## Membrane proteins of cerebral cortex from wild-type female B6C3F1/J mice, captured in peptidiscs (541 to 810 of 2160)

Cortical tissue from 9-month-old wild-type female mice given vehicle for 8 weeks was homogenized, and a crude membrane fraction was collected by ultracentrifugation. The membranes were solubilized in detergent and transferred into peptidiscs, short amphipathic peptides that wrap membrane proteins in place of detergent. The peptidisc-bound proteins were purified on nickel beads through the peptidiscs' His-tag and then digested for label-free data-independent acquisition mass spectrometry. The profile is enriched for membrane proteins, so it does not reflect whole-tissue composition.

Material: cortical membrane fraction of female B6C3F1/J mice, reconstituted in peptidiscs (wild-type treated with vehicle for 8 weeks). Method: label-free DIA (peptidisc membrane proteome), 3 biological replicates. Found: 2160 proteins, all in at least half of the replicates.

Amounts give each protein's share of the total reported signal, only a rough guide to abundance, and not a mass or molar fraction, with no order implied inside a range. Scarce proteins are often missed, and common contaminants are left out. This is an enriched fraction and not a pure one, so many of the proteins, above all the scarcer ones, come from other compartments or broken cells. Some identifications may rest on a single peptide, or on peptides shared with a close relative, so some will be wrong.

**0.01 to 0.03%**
symbol,protein,annotated_in
Abhd12,Lysophosphatidylserine lipase ABHD12,endoplasmic reticulum and mitochondrion
Abhd6,Monoacylglycerol lipase ABHD6,late endosome membrane and lysosome
Abi2,Abl interactor 2,cell projection and lamellipodium
Actn4,Alpha-actinin-4,
Actr1b,Beta-centractin,cytoplasm and cytoskeleton
Actr2,Actin-related protein 2,cytoplasm and cytoskeleton
Actr3,Actin-related protein 3,cytoplasm and cytoskeleton
Adap1,ArfGAP with dual PH domains 1,
Adcyap1r1,Pituitary adenylate cyclase-activating polypeptide type I receptor,cell membrane
Adgrl3,Adhesion G protein-coupled receptor L3,cell membrane and postsynaptic cell membrane
Agpat1,1-acyl-sn-glycerol-3-phosphate acyltransferase alpha,endoplasmic reticulum
Agpat3,1-acyl-sn-glycerol-3-phosphate acyltransferase gamma,endoplasmic reticulum and nucleus
Ahcyl1,S-adenosylhomocysteine hydrolase-like protein 1,endoplasmic reticulum and cytoplasm
Akap5,A-kinase anchor protein 5,postsynaptic recycling endosome membrane and cell projection
Akt3,RAC-gamma serine/threonine-protein kinase,nucleus and cytoplasm
Ampd2,AMP deaminase 2,
App,Amyloid-beta precursor protein,cell membrane and membrane
Arl8b,ADP-ribosylation factor-like protein 8B,late endosome membrane and lysosome
Arpc1a,Actin-related protein 2/3 complex subunit 1A,cytoplasm and cytoskeleton
Arpc2,Actin-related protein 2/3 complex subunit 2,cytoplasm and cytoskeleton
Arpc4,Actin-related protein 2/3 complex subunit 4,cytoplasm and cytoskeleton
Arpc5l,Actin-related protein 2/3 complex subunit 5-like protein,cytoplasm and cytoskeleton
Astn1,Astrotactin-1,cell membrane and perikaryon
Atad1,Outer mitochondrial transmembrane helix translocase,mitochondrion and peroxisome
Barhl2,BarH-like 2 homeobox protein,nucleus
Bcap31,B-cell receptor-associated protein 31,endoplasmic reticulum
Bcs1l,Mitochondrial chaperone BCS1,mitochondrion
Brk1,Protein BRICK1,cytoplasm and cytoskeleton
Cacng8,Voltage-dependent calcium channel gamma-8 subunit,cell membrane and postsynaptic density membrane
Cadps,Calcium-dependent secretion activator 1,synapse and cytoplasmic vesicle
Camk2d,Calcium/calmodulin-dependent protein kinase,
Camk2g,Calcium/calmodulin-dependent protein kinase,
Cand1,Cullin-associated NEDD8-dissociated protein 1,cytoplasm and nucleus
Capns1,Calcium-activated neutral proteinase small subunit,
Cask,Peripheral plasma membrane protein CASK,nucleus and cytoplasm
Cdh2,Cadherin-2,cell membrane and sarcolemma
Chchd3,MICOS complex subunit Mic19,mitochondrion and cytoplasm
Chchd6,MICOS complex subunit Mic25,mitochondrion
Chp1,Calcineurin B homologous protein 1,nucleus and cytoplasm
Ckb,Creatine kinase B-type,cytoplasm and cytosol
Clu,Clusterin,secreted and nucleus
Cmklr2,Chemerin-like receptor 2,cell membrane
Cntfr,Ciliary neurotrophic factor receptor subunit alpha,cell membrane
Cntn2,Contactin-2,cell membrane
Coro1a,Coronin-1A,cytoplasm and cytoskeleton
Coro1c,Coronin-1C,cell membrane and cell projection
Cpne5,Copine-5,perikaryon and cell projection
Creld1,Protein disulfide isomerase Creld1,membrane
Csnk2a2,Casein kinase II subunit alpha',nucleus and cytoplasm
Ctbp1,C-terminal-binding protein 1,cytoplasm and nucleus
Cyb5a,Cytochrome b5,endoplasmic reticulum and microsome membrane
Cyb5r1,NADH-cytochrome b5 reductase 1,membrane
Cyb5r3,NADH-cytochrome b5 reductase 3,endoplasmic reticulum and mitochondrion
Dbn1,Drebrin,cytoplasm and cell projection
Dctn1,Dynactin subunit 1,cytoplasm and cytoskeleton
Dip2a,Disco-interacting protein 2 homolog A,
Diras2,GTP-binding protein Di-Ras2,cell membrane
Dnajc11,DnaJ homolog subfamily C member 11,mitochondrion
Dnajc5,DnaJ homolog subfamily C member 5,cytoplasm and cytosol
Dnm1l,Dynamin-1-like protein,cytoplasm and cytosol
Dpysl4,Dihydropyrimidinase-related protein 4,cytoplasm
Dync1i1,Cytoplasmic dynein 1 intermediate chain 1,cytoplasm and chromosome
Elavl1,ELAV-like protein 1,cytoplasm and nucleus
Elovl4,Very long chain fatty acid elongase 4,endoplasmic reticulum
Emc1,ER membrane protein complex subunit 1,endoplasmic reticulum
Enpp3,Ectonucleotide pyrophosphatase/phosphodiesterase family member 3,cell membrane and apical cell membrane
Entpd2,Ectonucleoside triphosphate diphosphohydrolase 2,cell membrane
Epha4,Ephrin type-A receptor 4,cell membrane and cell projection
Ergic1,Endoplasmic reticulum-Golgi intermediate compartment protein 1,endoplasmic reticulum and Golgi
Erlin2,Erlin-2,endoplasmic reticulum
Ermp1,Endoplasmic reticulum metallopeptidase 1,endoplasmic reticulum
Fxyd1,Phospholemman,cell membrane and sarcolemma
Gabbr1,Gamma-aminobutyric acid type B receptor subunit 1,cell membrane and postsynaptic cell membrane
Gabbr2,Gamma-aminobutyric acid type B receptor subunit 2,cell membrane and postsynaptic cell membrane
Gabra1,Gamma-aminobutyric acid receptor subunit alpha-1,postsynaptic cell membrane and cell membrane
Gabrb3,Gamma-aminobutyric acid receptor subunit beta-3,postsynaptic cell membrane and cell membrane
Gabrg2,Gamma-aminobutyric acid receptor subunit gamma-2,postsynaptic cell membrane and cell membrane
Gde1,Glycerophosphodiester phosphodiesterase 1,cell membrane and cytoplasmic vesicle membrane
Ggt7,Glutathione hydrolase 7,membrane
Gk,Glycerol kinase,mitochondrion and nucleus
Glg1,Golgi apparatus protein 1,cell membrane and Golgi
Gm20390,Nucleoside diphosphate kinase,
Gna11,Guanine nucleotide-binding protein subunit alpha-11,cell membrane and cytoplasm
Gng10,Guanine nucleotide-binding protein G(I)/G(S)/G(O) subunit gamma-10,cell membrane
Gpc1,Glypican-1,cell membrane and endosome
Gpr26,G-protein coupled receptor 26,cell membrane
Gprc5b,G-protein coupled receptor family C group 5 member B,cell membrane and cytoplasmic vesicle membrane
Gria3,Glutamate receptor 3,cell membrane and postsynaptic cell membrane
Hapln1,Hyaluronan and proteoglycan link protein 1,secreted and extracellular space
Hcn1,Potassium/sodium hyperpolarization-activated cyclic nucleotide-gated channel 1,cell membrane
Hnrnph1,Heterogeneous nuclear ribonucleoprotein H,nucleus and nucleoplasm
Hnrnpu,Heterogeneous nuclear ribonucleoprotein U,nucleus and chromosome
Hpcal1,Hippocalcin-like protein 1,membrane
Hspa12b,Heat shock 70 kDa protein 12B,
Itgb8,Integrin beta-8,cell membrane
Itpa,Inosine triphosphate pyrophosphatase,cytoplasm
Kcna1,Potassium voltage-gated channel subfamily A member 1,cell membrane and cell projection
Kcnd2,A-type voltage-gated potassium channel KCND2,cell membrane and cell projection
Kctd12,BTB/POZ domain-containing protein KCTD12,
Lamp1,Lysosome-associated membrane glycoprotein 1,lysosome and endosome membrane
Ldhb,L-lactate dehydrogenase B chain,cytoplasm and mitochondrion
Lman1,Protein ERGIC-53,endoplasmic reticulum and Golgi
Lrpap1,Alpha-2-macroglobulin receptor-associated protein,rough endoplasmic reticulum lumen and endoplasmic reticulum
Man2c1,Alpha-mannosidase 2C1,cytoplasm
Map1a,Microtubule-associated protein 1A,cytoplasm and cytoskeleton
Map1b,Microtubule-associated protein 1B,cytoplasm and cytoskeleton
Map2k1,Dual specificity mitogen-activated protein kinase kinase 1,cytoplasm and cytoskeleton
Matr3,Matrin-3,nucleus
Mblac2,Acyl-coenzyme A thioesterase MBLAC2,endoplasmic reticulum and cell membrane
Mpc2,Mitochondrial pyruvate carrier 2,mitochondrion
Mpp3,MAGUK p55 subfamily member 3,
Mt-Cyb,Cytochrome b,mitochondrion
Mtcl3,Microtubule cross-linking factor 3,membrane
Napa,Alpha-soluble NSF attachment protein,cell membrane
Ncan,Neurocan core protein,secreted
Ncdn,Neurochondrin,cytoplasm and cytosol
Ndrg4,Protein NDRG4,cytoplasm and cytosol
Nectin1,Nectin-1,cell membrane and cell junction
Nlgn2,Neuroligin-2,cell membrane and postsynaptic cell membrane
Nrn1,Neuritin,cell membrane and synapse
Nrxn1,Neurexin-1,presynaptic cell membrane
Nrxn3,Neurexin-3,presynaptic cell membrane
Nsmce1,Non-structural maintenance of chromosomes element 1 homolog,nucleus and chromosome
Pcbp2,Poly(rC)-binding protein 2,
Pcyox1l,Prenylcysteine oxidase 1-like,secreted
Pdcl3,Phosducin-like protein 3,cytoplasm and perinuclear region
Pgrmc1,Membrane-associated progesterone receptor component 1,microsome membrane and endoplasmic reticulum
Phf24,PHD finger protein 24,
Pip4k2c,Phosphatidylinositol 5-phosphate 4-kinase type-2 gamma,endoplasmic reticulum and cytoplasm
Pip5k1c,Phosphatidylinositol 4-phosphate 5-kinase type-1 gamma,cell membrane and endomembrane system
Plec,Plectin,cytoplasm and cytoskeleton
Plxna1,Plexin-A1,cell membrane
Ppm1h,Protein phosphatase 1H,nucleus and cytoplasm
Ppp2cb,Serine/threonine-protein phosphatase 2A catalytic subunit beta isoform,cytoplasm and nucleus
Ppp2r2a,Serine/threonine-protein phosphatase 2A 55 kDa regulatory subunit B alpha isoform,
Praf2,PRA1 family protein 2,endosome membrane
Prkar2b,cAMP-dependent protein kinase type II-beta regulatory subunit,cytoplasm and cell membrane
Prps1,Ribose-phosphate pyrophosphokinase 1,
Prps2,Ribose-phosphate pyrophosphokinase 2,
Prrt2,Proline-rich transmembrane protein 2,cell membrane and presynaptic cell membrane
Prxl2a,Peroxiredoxin-like 2A,cytoplasm and secreted
Psmc2,26S proteasome regulatory subunit 7,cytoplasm
Psmc3,26S proteasome regulatory subunit 6A,cytoplasm and nucleus
Psmc5,26S proteasome regulatory subunit 8,cytoplasm and nucleus
Psmc6,26S proteasome regulatory subunit 10B,cytoplasm and nucleus
Psmd1,26S proteasome non-ATPase regulatory subunit 1,
Psmd12,26S proteasome non-ATPase regulatory subunit 12,
Psmd13,26S proteasome non-ATPase regulatory subunit 13,
Psmd3,26S proteasome non-ATPase regulatory subunit 3,
Psmd6,26S proteasome non-ATPase regulatory subunit 6,
Ptprn2,Receptor-type tyrosine-protein phosphatase N2,cytoplasmic vesicle and secretory vesicle membrane
Rab18,Ras-related protein Rab-18,endoplasmic reticulum and Golgi
Rab5b,Ras-related protein Rab-5B,cell membrane and early endosome membrane
Rala,Ras-related protein Ral-A,cell membrane and cleavage furrow
Rhog,Rho-related GTP-binding protein RhoG,cell membrane
Rhot1,Mitochondrial Rho GTPase 1,mitochondrion
Rmdn3,Regulator of microtubule dynamics protein 3,mitochondrion and cytoplasm
Rplp1,Large ribosomal subunit protein P1,
Rps17,Small ribosomal subunit protein eS17,cytoplasm and nucleus
Rps18,Small ribosomal subunit protein uS13,cytoplasm
Rps20,Small ribosomal subunit protein uS10,cytoplasm
Rps5,Small ribosomal subunit protein uS7,cytoplasm and nucleus
Rps6ka3,Ribosomal protein S6 kinase alpha-3,nucleus and cytoplasm
Rufy3,Protein RUFY3,cytoplasm and endomembrane system
Scai,Protein SCAI,membrane and nucleus
Sccpdh,Saccharopine dehydrogenase-like oxidoreductase,
Scn1b,Sodium channel regulatory subunit beta-1,cell membrane and perikaryon
Scn2b,Sodium channel regulatory subunit beta-2,cell membrane and cell projection
Sec22b,Vesicle-trafficking protein SEC22b,endoplasmic reticulum and Golgi
Sec61b,Protein transport protein Sec61 subunit beta,endoplasmic reticulum
Sez6l2,Seizure 6-like protein 2,cell membrane and endoplasmic reticulum
Sgip1,SH3-containing GRB2-like protein 3-interacting protein 1,membrane and clathrin-coated pit
Shisa4,Protein shisa-4,membrane
Slc25a18,Mitochondrial glutamate carrier 2,mitochondrion
Slc25a46,Mitochondrial outer membrane protein SLC25A46,mitochondrion
Slc30a1,Proton-coupled zinc antiporter SLC30A1,cell membrane and basolateral cell membrane
Slc39a12,Zinc transporter ZIP12,membrane
Slc39a6,Zinc transporter ZIP6,cell membrane and cell projection
Slc4a1,Band 3 anion transport protein,cell membrane and basolateral cell membrane
Slc7a10,Asc-type amino acid transporter 1,cell membrane
Slc7a11,Cystine/glutamate transporter,cell membrane and cell projection
Slc9a1,Sodium/hydrogen exchanger 1,cell membrane and basolateral cell membrane
Slc9a6,Sodium/hydrogen exchanger 6,endosome membrane and recycling endosome membrane
Sort1,Sortilin,Golgi and endosome membrane
Spcs2,Signal peptidase complex subunit 2,endoplasmic reticulum
Stam2,Signal transducing adapter molecule 2,cytoplasm and early endosome membrane
Stub1,E3 ubiquitin-protein ligase CHIP,
Stx7,Syntaxin-7,early endosome membrane
Syncrip,Heterogeneous nuclear ribonucleoprotein Q,nucleus and nucleoplasm
Synj2bp,Synaptojanin-2-binding protein,mitochondrion and cytoplasm
Tecpr1,Tectonin beta-propeller repeat-containing protein 1,cytoplasmic vesicle and autophagosome membrane
Timm10,Mitochondrial import inner membrane translocase subunit Tim10,mitochondrion
Timm29,Mitochondrial import inner membrane translocase subunit Tim29,mitochondrion
Timm9,Mitochondrial import inner membrane translocase subunit Tim9,mitochondrion
Tmed9,Transmembrane emp24 domain-containing protein 9,endoplasmic reticulum and Golgi
Tmx2,Thioredoxin-related transmembrane protein 2,endoplasmic reticulum and mitochondrion
Tomm22,Mitochondrial import receptor subunit TOM22 homolog,mitochondrion
Tomm40,Mitochondrial import receptor subunit TOM40 homolog,mitochondrion
Tpi1,Triosephosphate isomerase,cytoplasm
Tpp2,Tripeptidyl-peptidase 2,cytoplasm and nucleus
Tubal3,Tubulin alpha chain-like 3,cytoplasm and cytoskeleton
Vat1,Synaptic vesicle membrane protein VAT-1 homolog,cytoplasm and mitochondrion
Wasf1,Actin-binding protein WASF1,cytoplasm and cytoskeleton

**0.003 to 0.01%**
gene,description,annotated_in
Abcc9,ATP-binding cassette sub-family C member 9,membrane
Abhd5,1-acylglycerol-3-phosphate O-acyltransferase ABHD5,cytoplasm and lipid droplet
Accs,1-aminocyclopropane-1-carboxylate synthase-like protein 1,
Acsl3,Fatty acid CoA ligase Acsl3,mitochondrion and peroxisome
Aldh16a1,Aldehyde dehydrogenase family 16 member A1,
Apmap,Adipocyte plasma membrane-associated protein,membrane
Asic5,Bile acid-sensitive ion channel,apical cell membrane and cell membrane
Atp8a2,Phospholipid-transporting ATPase IB,membrane and Golgi
Atpif1,ATP synthase F1 subunit epsilon,
Bglap2,Osteocalcin-2,secreted
Cacna2d3,Voltage-dependent calcium channel subunit alpha-2/delta-3,membrane
Cacng3,Voltage-dependent calcium channel gamma-3 subunit,membrane
Capn5,Calpain-5,
Ccny,Cyclin-Y,cell membrane
Cplx1,Complexin-1,cytoplasm and cytosol
Cryab,Alpha-crystallin B chain,cytoplasm and cytosol
Dnajb11,DnaJ homolog subfamily B member 11,endoplasmic reticulum
Dnpep,Aspartyl aminopeptidase,cytoplasm
Eef1g,Elongation factor 1-gamma,
Epb41l1,Band 4.1-like protein 1,
Ephx1,Epoxide hydrolase 1,microsome membrane and endoplasmic reticulum
Faim2,Protein lifeguard 2,cell membrane and membrane raft
Gas7,Growth arrest-specific protein 7,cytoplasm
Gdap1l1,Ganglioside-induced differentiation-associated protein 1-like 1,
Gphn,Gephyrin,postsynaptic cell membrane and cell membrane
Grm5,Metabotropic glutamate receptor 5,cell membrane
H3-5/H3c1/H3c2/…,Histone H3.3C,nucleus and chromosome
Hprt1,Hypoxanthine-guanine phosphoribosyltransferase,cytoplasm
Ipo7,Importin-7,cytoplasm and nucleus
Itgb1,Integrin beta-1,cell membrane and cell projection
Jam3,Junctional adhesion molecule C,cell membrane and cell junction
Lman2,Vesicular integral-membrane protein VIP36,Golgi
Lpgat1,Acyl-CoA:lysophosphatidylglycerol acyltransferase 1,endoplasmic reticulum
Lrrc8a,Volume-regulated anion channel subunit LRRC8A,cell membrane and lysosome
Map6,Microtubule-associated protein 6,cytoplasm and cytoskeleton
Mecp2,Methyl-CpG-binding protein 2,nucleus
Mpc1,Mitochondrial pyruvate carrier 1,mitochondrion
Mtx1,Metaxin-1,
Nono,Non-POU domain-containing octamer-binding protein,nucleus and nucleolus
Ntrk3,NT-3 growth factor receptor,membrane
Opalin,Opalin,cell membrane
Pcbp1,Poly(rC)-binding protein 1,nucleus and cytoplasm
Pcdh1,Protocadherin 1,
Ppp2r2b,Serine/threonine-protein phosphatase 2A 55 kDa regulatory subunit B beta isoform,cytoplasm and cytoskeleton
Prdx1,Peroxiredoxin-1,cytoplasm
Rab5c,Ras-related protein Rab-5C,cell membrane and early endosome membrane
Rab6a,Ras-related protein Rab-6A,Golgi and cytoplasmic vesicle
Rdh14,Retinol dehydrogenase 14,
Rgs7bp,Regulator of G-protein signaling 7-binding protein,nucleus and cytoplasm
Rplp0,Large ribosomal subunit protein uL10,nucleus and cytoplasm
Rps11,Small ribosomal subunit protein uS17,cytoplasm and nucleus
Rps7,Small ribosomal subunit protein eS7,cytoplasm and cytoskeleton
S100b,Protein S100-B,cytoplasm and nucleus
Slc16a1,Monocarboxylate transporter 1,cell membrane and basolateral cell membrane
Slc17a6,Vesicular glutamate transporter 2,cytoplasmic vesicle and secretory vesicle
Slc1a4,Neutral amino acid transporter A,membrane and melanosome
Slc25a51,Mitochondrial nicotinamide adenine dinucleotide transporter SLC25A51,mitochondrion
Stx6,Syntaxin-6,Golgi and recycling endosome membrane
Stxbp6,Syntaxin-binding protein 6,cytoplasm and membrane
Tecr,Very-long-chain enoyl-CoA reductase,endoplasmic reticulum
Tm9sf2,Transmembrane 9 superfamily member 2,endosome membrane and Golgi
Tmem33,Transmembrane protein 33,endoplasmic reticulum and melanosome
Trappc13,Trafficking protein particle complex subunit 13,
Tspan9,Tetraspanin-9,membrane
Ube2n,Ubiquitin-conjugating enzyme E2 N,nucleus and cytoplasm
Vps45,Vacuolar protein sorting-associated protein 45,Golgi and endosome membrane
Wfs1,Wolframin,endoplasmic reticulum and cytoplasmic vesicle